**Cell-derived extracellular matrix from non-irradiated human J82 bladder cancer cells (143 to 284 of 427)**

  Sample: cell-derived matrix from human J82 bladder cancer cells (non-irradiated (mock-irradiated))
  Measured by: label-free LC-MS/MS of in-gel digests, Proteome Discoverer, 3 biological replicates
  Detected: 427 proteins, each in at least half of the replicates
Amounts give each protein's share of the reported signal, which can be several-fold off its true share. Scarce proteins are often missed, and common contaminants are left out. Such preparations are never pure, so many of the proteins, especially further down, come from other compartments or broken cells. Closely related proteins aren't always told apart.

143. NT5E [P21589]: 0.053%
144. FLOT2 [Q14254]: 0.052%
145. BMP1 [P13497]: 0.052%
146. EHD3 [Q9NZN3]: 0.051%
147. UACA [Q9BZF9]: 0.051%
148. NUMA1 [Q14980]: 0.051%
149. UBA1 [P22314]: 0.05%
150. YBX1 [P67809]: 0.05%
151. HADHB [P55084]: 0.049%
152. RRBP1 [Q9P2E9]: 0.048%, found in 2 of 3
153. RAC1 [P63000]: 0.048%
154. RACK1 [P63244]: 0.048%, found in 2 of 3
155. DARS1 [P14868]: 0.047%
156. RPS9 [P46781]: 0.047%
157. TNFRSF11B [O00300]: 0.047%
158. FLOT1 [O75955]: 0.046%
159. IMMT [Q16891]: 0.046%
160. HNRNPM [P52272]: 0.045%
161. IARS1 [P41252]: 0.043%
162. HNRNPU [Q00839]: 0.042%
163. MSN [P26038]: 0.039%
164. PRSS12 [P56730]: 0.038%
165. EZR [P15311]: 0.037%
166. SEMA3A [Q14563]: 0.036%
167. RPL36A [P83881]: 0.036%
168. XRCC5 [P13010]: 0.034%
169. HSPB1 [P04792]: 0.033%
170. TMEM33 [P57088]: 0.033%
171. ATP5F1B [P06576]: 0.033%
172. RBMX [P38159]: 0.033%
173. RPL7 [P18124]: 0.033%
174. RPL36AL [Q969Q0]: 0.032%, found in 2 of 3
175. MX2 [P20592]: 0.031%
176. PGK1 [P00558]: 0.031%
177. RPL21 [P46778]: 0.03%
178. ACTG1 [P63261]: 0.03%, found in 2 of 3
179. RPL37A [P61513]: 0.029%
180. AGRN [O00468]: 0.028%
181. CDCP1 [Q9H5V8]: 0.028%
182. ARF4 [P18085]: 0.027%
183. ENO1 [P06733]: 0.027%
184. RPL8 [P62917]: 0.027%
185. EIF4A3 [P38919]: 0.026%
186. F13A1 [P00488]: 0.026%
187. RPL13A [P40429]: 0.026%
188. LAMC2 [Q13753]: 0.025%
189. VASP [P50552]: 0.025%
190. TLN1 [Q9Y490]: 0.025%
191. ABCE1 [P61221]: 0.024%
192. HNRNPA2B1 [P22626]: 0.024%
193. QSOX1 [O00391]: 0.024%
194. IQGAP1 [P46940]: 0.023%
195. DSTN [P60981]: 0.023%, found in 2 of 3
196. SLIT2 [O94813]: 0.023%, found in 2 of 3
197. RPL28 [P46779]: 0.022%
198. RPL18 [Q07020]: 0.022%
199. CPNE3 [O75131]: 0.022%
200. RPL27A [P46776]: 0.022%
201. PLAU [P00749]: 0.022%
202. LMNA [P02545]: 0.021%
203. KTN1 [Q86UP2]: 0.021%
204. DSP [P15924]: 0.02%
205. DYNC1H1 [Q14204]: 0.02%
206. PTPN1 [P18031]: 0.02%
207. RPL10A [P62906]: 0.019%
208. HELZ2 [Q9BYK8]: 0.019%
209. ABCF1 [Q8NE71]: 0.019%
210. MARCKS [P29966]: 0.019%
211. NPM1 [P06748]: 0.019%
212. MATR3 [P43243]: 0.018%
213. COPA [P53621]: 0.018%
214. CAVIN2 [O95810]: 0.018%
215. DIPK2A [Q8NDZ4]: 0.018%
216. ITGB1 [P05556]: 0.017%
217. BST2 [Q10589]: 0.017%
218. YBX3 [P16989]: 0.017%
219. FBL [P22087]: 0.016%
220. RAB1A [P62820]: 0.016%, found in 2 of 3
221. NGF [P01138]: 0.016%
222. SFPQ [P23246]: 0.016%
223. NONO [Q15233]: 0.016%
224. HNRNPR [O43390]: 0.015%
225. RPL23A [P62750]: 0.015%
226. HNRNPUL2 [Q1KMD3]: 0.015%, found in 2 of 3
227. STT3B [Q8TCJ2]: 0.015%
228. RAP1B [P61224]: 0.015%
229. RPL32 [P62910]: 0.015%
230. PPL [O60437]: 0.015%
231. RPL4 [P36578]: 0.014%
232. ABI3BP [Q7Z7G0]: 0.014%
233. KIF5B [P33176]: 0.014%, found in 2 of 3
234. MAGED2 [Q9UNF1]: 0.014%
235. RPS20 [P60866]: 0.013%, found in 2 of 3
236. STAU1 [O95793]: 0.013%
237. GNAI2 [P04899]: 0.013%
238. PRKDC [P78527]: 0.013%
239. PABPN1 [Q86U42]: 0.013%, found in 2 of 3
240. PDGFRL [Q15198]: 0.012%
241. MYO6 [Q9UM54]: 0.012%
242. KPNB1 [Q14974]: 0.012%
243. TINAGL1 [Q9GZM7]: 0.012%
244. AIMP1 [Q12904]: 0.012%, found in 2 of 3
245. DRG1 [Q9Y295]: 0.012%
246. VDAC3 [Q9Y277]: 0.012%
247. VAPA [Q9P0L0]: 0.012%, found in 2 of 3
248. CDC42 [P60953]: 0.012%, found in 2 of 3
249. FMNL2 [Q96PY5]: 0.012%
250. RPS27 [P42677]: 0.011%, found in 2 of 3
251. MYO1B [O43795]: 0.011%
252. DDX17 [Q92841]: 0.011%
253. MYO1D [O94832]: 0.011%
254. ATP5PO [P48047]: 0.01%
255. GNB1 [P62873]: 0.01%
256. LMNB1 [P20700]: 0.01%, found in 2 of 3
257. SERBP1 [Q8NC51]: 0.01%
258. EEF1G [P26641]: 0.01%
259. RPLP0 [P05388]: 0.01%
260. DSG2 [Q14126]: 0.0098%
261. RAB21 [Q9UL25]: 0.0097%
262. CAP1 [Q01518]: 0.0096%
263. LIMS1 [P48059]: 0.0095%
264. CNP [P09543]: 0.0094%
265. MYL12B [O14950]: 0.0093%
266. PLAT [P00750]: 0.009%
267. BASP1 [P80723]: 0.0088%, found in 2 of 3
268. ITGB5 [P18084]: 0.0086%, found in 2 of 3
269. SFN [P31947]: 0.0085%
270. LDHB [P07195]: 0.0084%
271. PKP2 [Q99959]: 0.0082%
272. RPL35 [P42766]: 0.0081%, found in 2 of 3
273. JUP [P14923]: 0.0081%
274. CAVIN1 [Q6NZI2]: 0.008%, found in 2 of 3
275. FLNB [O75369]: 0.008%
276. ITPR3 [Q14573]: 0.0079%
277. HHIPL2 [Q6UWX4]: 0.0079%, found in 2 of 3
278. CLEC3B [P05452]: 0.0077%
279. MAPK1 [P28482]: 0.0077%, found in 2 of 3
280. GLIPR2 [Q9H4G4]: 0.0076%
281. NPPB [P16860]: 0.0076%
282. COL12A1 [Q99715]: 0.0072%
283. SNAP23 [O00161]: 0.0071%, found in 2 of 3
284. SNRNP200 [O75643]: 0.0071%, found in 2 of 3